## ETFB, Electron transfer flavoprotein subunit beta, Drosophila melanogaster [Q0KHZ6]

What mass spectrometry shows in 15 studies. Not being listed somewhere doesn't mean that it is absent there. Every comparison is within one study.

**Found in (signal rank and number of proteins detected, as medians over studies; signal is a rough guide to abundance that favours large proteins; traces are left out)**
• head  #160 of 5100 (2 studies, 150 to 170)
• larva  #180 of 5100 (2 studies, 170 to 200)
• prepupa  #220 of 6900 (1 study)
• flight muscle  #140 of 2200 (1 study)
• whole body  #210 of 4300 (2 studies, 150 to 280)
• midgut  #180 of 2400 (1 study)
• testis  #490 of 5700 (1 study)
• S2 cells  #250 of 1400 (1 study)
• S2 cells (Drosophila melanogaster with Cricket paralysis virus)  #260 of 1400 (1 study)
• embryo  #340 of 1600 (1 study)

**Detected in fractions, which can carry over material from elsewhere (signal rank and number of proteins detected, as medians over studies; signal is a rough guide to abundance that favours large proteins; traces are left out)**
• L2-4 cells, membranes  #190 of 3900 (1 study)
• L2-4 cells, soluble nuclear extract  #220 of 3800 (1 study)
• brain, mitochondria  #170 of 2000 (1 study)
• L2-4 cells, final pellet  #380 of 3300 (1 study)
• L2-4 cells, chromatin  #410 of 3400 (1 study)
• L2-4 cells, cytoplasm  #510 of 3300 (1 study)

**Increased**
• P. entomophila infection (16 h) vs uninfected — dissected guts of adult male Drosophila melanogaster — 1.6x (n=5)
• P. entomophila infection (16 h) vs uninfected — dissected guts of adult female Drosophila melanogaster — 1.8x (n=5)

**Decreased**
• 0 h RPF vs -4 h RPF — midguts of w1118 Drosophila melanogaster animals — 1.5x (n=4)

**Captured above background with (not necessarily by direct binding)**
• Sickie co-immunoprecipitation vs mCherry control — co-immunoprecipitates from Drosophila melanogaster tissue — quantified only in Sickie pull-down (n=3)
• formaldehyde crosslinked vs non-crosslinked — oligo-dT polyA+ RNA pull-downs from Drosophila S2 cells — 7.8x (n=3)